## Drosophila melanogaster eIF2B-delta, Translation initiation factor eIF2B subunit delta [Q494L6]

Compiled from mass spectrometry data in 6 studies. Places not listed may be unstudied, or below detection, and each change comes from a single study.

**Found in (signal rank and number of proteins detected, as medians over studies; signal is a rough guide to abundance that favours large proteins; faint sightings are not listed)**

• embryo	no. 560 of 1600 (1 study)
• S2R+ cells	no. 1400 of 4200 (1 study)
• male accessory gland	no. 1100 of 1600 (1 study)
• whole body	no. 1600 of 3100 (1 study)
• head	no. 2500 of 5300 (1 study)

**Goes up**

• salm knockdown vs wild type — indirect flight muscles of adult Drosophila melanogaster — 1.8x (n=2)

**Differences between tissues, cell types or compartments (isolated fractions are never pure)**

• jump muscle vs flight muscle — Drosophila melanogaster — 1.3x higher (n=2)